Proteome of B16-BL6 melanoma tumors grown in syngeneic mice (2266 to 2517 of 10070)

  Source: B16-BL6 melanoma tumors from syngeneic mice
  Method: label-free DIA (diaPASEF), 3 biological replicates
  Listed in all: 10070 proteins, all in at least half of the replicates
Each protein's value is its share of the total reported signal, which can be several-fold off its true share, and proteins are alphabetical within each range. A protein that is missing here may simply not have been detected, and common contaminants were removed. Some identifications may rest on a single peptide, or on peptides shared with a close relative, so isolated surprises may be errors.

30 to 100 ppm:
Gene	Name
Abcb6	ATP-binding cassette sub-family B member 6
Abcc1	Multidrug resistance-associated protein 1
Abhd16a	Phosphatidylserine lipase ABHD16A
Abi1	Abl interactor 1
Abr	Active breakpoint cluster region-related protein
Acot13	Acyl-coenzyme A thioesterase 13
Acp2	Lysosomal acid phosphatase
Actn2	Alpha-actinin-2
Actn3	Alpha-actinin-3
Actr1b	Beta-centractin
Add1	Alpha-adducin
Add3	Gamma-adducin
Ago2	Protein argonaute-2
Aip	AH receptor-interacting protein
Akap1	A-kinase anchor protein 1, mitochondrial
Akr1b7	Aldo-keto reductase family 1 member B7
Alg3	Dol-P-Man:Man(5)GlcNAc(2)-PP-Dol alpha-1,3-mannosyltransferase
Ap1s1	AP-1 complex subunit sigma-1A
Arhgap17	Rho GTPase-activating protein 17
Arl2	ADP-ribosylation factor-like protein 2
Atg7	Ubiquitin-like modifier-activating enzyme ATG7
Bcs1l	Mitochondrial chaperone BCS1
Bet1	BET1 homolog
Bola2	BolA-like protein 2
Brox	BRO1 domain-containing protein BROX
Btf3l4	Transcription factor BTF3 homolog 4
Capns1	Calpain small subunit 1
Ccdc167	Coiled-coil domain-containing protein 167
Ccdc51	Mitochondrial potassium channel
Cd109	CD109 antigen
Cd47	Leukocyte surface antigen CD47
Cebpz	CCAAT/enhancer-binding protein zeta
Cenpa	Histone H3-like centromeric protein A
Cep131	Centrosomal protein of 131 kDa
Cfb	Complement factor B
Chd4	Chromodomain-helicase-DNA-binding protein 4
Chid1	Chitinase domain-containing protein 1
Chmp1b1	Charged multivesicular body protein 1B1
Ckap5	Cytoskeleton-associated protein 5
Ckmt2	Creatine kinase S-type, mitochondrial
Cmc1	COX assembly mitochondrial protein homolog
Cmc2	COX assembly mitochondrial protein 2 homolog
Cnih4	Protein cornichon homolog 4
Cnot1	CCR4-NOT transcription complex subunit 1
Col12a1	Collagen alpha-1(XII) chain
Cox19	Cytochrome c oxidase assembly protein COX19
Cpsf3	Cleavage and polyadenylation specificity factor subunit 3
Cpt2	Carnitine O-palmitoyltransferase 2, mitochondrial
Cpxm2	Inactive carboxypeptidase-like protein X2
Cr1l	Complement component receptor 1-like protein
Creg1	Protein CREG1
Csnk1d	Casein kinase I isoform delta
Ctbp2	C-terminal-binding protein 2
Ctsc	Dipeptidyl peptidase 1
Cul5	Cullin-5
Cyb5r1	NADH-cytochrome b5 reductase 1
Dars2	Aspartate--tRNA ligase, mitochondrial
Ddx50	ATP-dependent RNA helicase DDX50
Ddx56	Probable ATP-dependent RNA helicase DDX56
Denr	Density-regulated protein
Dhcr24	Delta(24)-sterol reductase
Dlg1	Disks large homolog 1
Dnajb12	DnaJ homolog subfamily B member 12
Dpp3	Dipeptidyl peptidase 3
Drg1	Developmentally-regulated GTP-binding protein 1
Dynlrb1	Dynein light chain roadblock-type 1
Ecsit	Evolutionarily conserved signaling intermediate in Toll pathway, mitochondrial
Eif2ak4	eIF-2-alpha kinase GCN2
Eif4b	Eukaryotic translation initiation factor 4B
Emc10	ER membrane protein complex subunit 10
Epdr1	Mammalian ependymin-related protein 1
Eps15l1	Epidermal growth factor receptor substrate 15-like 1
Erbin	Erbin
Ethe1	Persulfide dioxygenase ETHE1, mitochondrial
Exoc4	Exocyst complex component 4
Faf1	FAS-associated factor 1
Fbxo22	F-box only protein 22
Fetub	Fetuin-B
Flot1	Flotillin-1
Fuca1	Tissue alpha-L-fucosidase
Gaa	Lysosomal alpha-glucosidase
Gapdhs	Glyceraldehyde-3-phosphate dehydrogenase, testis-specific
Gipc1	PDZ domain-containing protein GIPC1
Glul	Glutamine synthetase
Glyr1	Cytokine-like nuclear factor N-PAC
Gng5	Guanine nucleotide-binding protein G(I)/G(S)/G(O) subunit gamma-5
Golga2	Golgin subfamily A member 2
Golm2	Protein GOLM2
Gopc	Golgi-associated PDZ and coiled-coil motif-containing protein
Grin3b	Glutamate receptor ionotropic, NMDA 3B
Grsf1	G-rich sequence factor 1
Grwd1	Glutamate-rich WD repeat-containing protein 1
Guk1	Guanylate kinase
H2bc1	Histone H2B type 1-A
Hectd1	E3 ubiquitin-protein ligase HECTD1
Hip1	Huntingtin-interacting protein 1
Hira	Protein HIRA
Hmox1	Heme oxygenase 1
Hnrnph2	Heterogeneous nuclear ribonucleoprotein H2
Hpse	Heparanase
Icam2	Intercellular adhesion molecule 2
Idi1	Isopentenyl-diphosphate Delta-isomerase 1
Ifi30	Gamma-interferon-inducible lysosomal thiol reductase
Ilvbl	2-hydroxyacyl-CoA lyase 2
Inava	Innate immunity activator protein
Isg15	Ubiquitin-like protein ISG15
Isoc2a	Isochorismatase domain-containing protein 2A
Itga6	Integrin alpha-6
Itsn2	Intersectin-2
Kct2	Keratinocyte-associated transmembrane protein 2
Kif11	Kinesin-like protein KIF11
Krr1	KRR1 small subunit processome component homolog
Lactb2	Endoribonuclease LACTB2
Lamb1	Laminin subunit beta-1
Larp7	La-related protein 7
Lin7c	Protein lin-7 homolog C
Lmbrd1	Lysosomal cobalamin transport escort protein LMBD1
Lpcat1	Lysophosphatidylcholine acyltransferase 1
Lrrc57	Leucine-rich repeat-containing protein 57
Lsm7	U6 snRNA-associated Sm-like protein LSm7
Lyplal1	Lysophospholipase-like protein 1
Maged1	Melanoma-associated antigen D1
Man1a1	Mannosyl-oligosaccharide 1,2-alpha-mannosidase IA
Man2b1	Lysosomal alpha-mannosidase
Map2k2	Dual specificity mitogen-activated protein kinase kinase 2
Marchf11	E3 ubiquitin-protein ligase MARCHF11
Mettl1	tRNA (guanine-N(7)-)-methyltransferase
Mfsd1	Lysosomal dipeptide transporter MFSD1
Mitf	Microphthalmia-associated transcription factor
Mmp14	Matrix metalloproteinase-14
Mms19	MMS19 nucleotide excision repair protein homolog
Mpst	3-mercaptopyruvate sulfurtransferase
Mrpl17	Large ribosomal subunit protein bL17m
Mrps17	Small ribosomal subunit protein uS17m
Mrps18a	Large ribosomal subunit protein mL66
Mrps7	Small ribosomal subunit protein uS7m
Msi2	RNA-binding protein Musashi homolog 2
Msto1	Protein misato homolog 1
Myl4	Myosin light chain 4
Naa16	N-alpha-acetyltransferase 16, NatA auxiliary subunit
Naalad2	N-acetylated-alpha-linked acidic dipeptidase 2
Ncam1	Neural cell adhesion molecule 1
Ndufa5	NADH dehydrogenase [ubiquinone] 1 alpha subcomplex subunit 5
Ndufaf1	Complex I intermediate-associated protein 30, mitochondrial
Ndufs6	NADH dehydrogenase [ubiquinone] iron-sulfur protein 6, mitochondrial
Nenf	Neudesin
Nfs1	Cysteine desulfurase
Nhp2	H/ACA ribonucleoprotein complex subunit 2
Nif3l1	NIF3-like protein 1
Nipsnap3b	Protein NipSnap homolog 3B
Nln	Neurolysin, mitochondrial
Nol11	Nucleolar protein 11
Nubp1	Cytosolic Fe-S cluster assembly factor NUBP1
Nudcd1	NudC domain-containing protein 1
Nup107	Nuclear pore complex protein Nup107
Nup133	Nuclear pore complex protein Nup133
Nup37	Nucleoporin Nup37
Nup54	Nuclear pore complex protein Nup54
Nvl	Nuclear valosin-containing protein-like
Ormdl2	ORM1-like protein 2
Oxsr1	Serine/threonine-protein kinase OSR1
P03987	Ig gamma-3 chain C region
Pdcd10	Programmed cell death protein 10
Pdlim1	PDZ and LIM domain protein 1
Pef1	Peflin
Pelp1	Proline-, glutamic acid- and leucine-rich protein 1
Pex11b	Peroxisomal membrane protein 11B
Pgam5	Serine/threonine-protein phosphatase PGAM5, mitochondrial
Pgm2	Phosphopentomutase
Phpt1	14 kDa phosphohistidine phosphatase
Pigt	GPI-anchor transamidase component PIGT
Plpbp	Pyridoxal phosphate homeostasis protein
Plscr1	Phospholipid scramblase 1
Plxna4	Plexin-A4
Pno1	RNA-binding protein PNO1
Pomgnt1	Protein O-linked-mannose beta-1,2-N-acetylglucosaminyltransferase 1
Ppa2	Inorganic pyrophosphatase 2, mitochondrial
Ppp1r7	Protein phosphatase 1 regulatory subunit 7
Ppp3ca	Protein phosphatase 3 catalytic subunit alpha
Ppt1	Palmitoyl-protein thioesterase 1
Prpf3	U4/U6 small nuclear ribonucleoprotein Prp3
Psmg2	Proteasome assembly chaperone 2
Pspc1	Paraspeckle component 1
Pum2	Pumilio homolog 2
Rab33b	Ras-related protein Rab-33B
Rab3d	Ras-related protein Rab-3D
Rbm22	Pre-mRNA-splicing factor RBM22
Rcn2	Reticulocalbin-2
Retreg3	Reticulophagy regulator 3
Rhoq	Rho-related GTP-binding protein RhoQ
Rnf213	E3 ubiquitin-protein ligase RNF213
Rpl38	Large ribosomal subunit protein eL38
Rpl7l1	Large ribosomal subunit protein uL30-like 1
Rprd1b	Regulation of nuclear pre-mRNA domain-containing protein 1B
Rrp12	RRP12-like protein
Sap18	Histone deacetylase complex subunit SAP18
Sart3	Spliceosome associated factor 3, U4/U6 recycling protein
Scaf8	SR-related and CTD-associated factor 8
Scamp1	Secretory carrier-associated membrane protein 1
Sdf2	Stromal cell-derived factor 2
Serpinb8	Serpin B8
Sigmar1	Sigma non-opioid intracellular receptor 1
Slc16a3	Monocarboxylate transporter 4
Slc25a22	Mitochondrial glutamate carrier 1
Slc30a9	Proton-coupled zinc antiporter SLC30A9, mitochondrial
Smarca2	SWI/SNF-related matrix-associated actin-dependent regulator of chromatin subfamily A member 2
Smim8	Small integral membrane protein 8
Snx27	Sorting nexin-27
Son	Protein SON
Stag2	Cohesin subunit SA-2
Stambp	STAM-binding protein
Stat5b	Signal transducer and activator of transcription 5B
Sting1	Stimulator of interferon genes protein
Stom	Stomatin
Strn	Striatin
Stxbp2	Syntaxin-binding protein 2
Supt5h	Transcription elongation factor SPT5
Tax1bp1	Tax1-binding protein 1 homolog
Thumpd3	tRNA (guanine(6)-N(2))-methyltransferase THUMP3
Timm13	Mitochondrial import inner membrane translocase subunit Tim13
Tmcc2	Transmembrane and coiled-coil domains protein 2
Tmem161a	Transmembrane protein 161A
Tmem168	Transmembrane protein 168
Tmem9b	Transmembrane protein 9B
Tram2	Translocating chain-associated membrane protein 2
Trmt2a	tRNA (uracil-5-)-methyltransferase homolog A
Tspo	Translocator protein
Tuba4a	Tubulin alpha-4A chain
Tubb3	Tubulin beta-3 chain
Ube2e3	Ubiquitin-conjugating enzyme E2 E3
Ube3a	Ubiquitin-protein ligase E3A
Ubfd1	Ubiquitin domain-containing protein UBFD1
Ubl5	Ubiquitin-like protein 5
Uchl3	Ubiquitin carboxyl-terminal hydrolase isozyme L3
Ufc1	Ubiquitin-fold modifier-conjugating enzyme 1
Ufd1	Ubiquitin recognition factor in ER-associated degradation protein 1
Usp4	Ubiquitin carboxyl-terminal hydrolase 4
Usp47	Ubiquitin carboxyl-terminal hydrolase 47
Utp4	U3 small nucleolar RNA-associated protein 4 homolog
Vhl	von Hippel-Lindau disease tumor suppressor
Vwa8	von Willebrand factor A domain-containing protein 8
Wbp11	WW domain-binding protein 11
Wdr11	WD repeat-containing protein 11
Wdr26	WD repeat-containing protein 26
Wdr75	WD repeat-containing protein 75
Wfs1	Wolframin
Wls	Protein wntless homolog
Xab2	Pre-mRNA-splicing factor SYF1
Xpnpep3	Xaa-Pro aminopeptidase 3
Xxylt1	Xyloside xylosyltransferase 1
Yes1	Tyrosine-protein kinase Yes
Zc3hav1	Zinc finger CCCH-type antiviral protein 1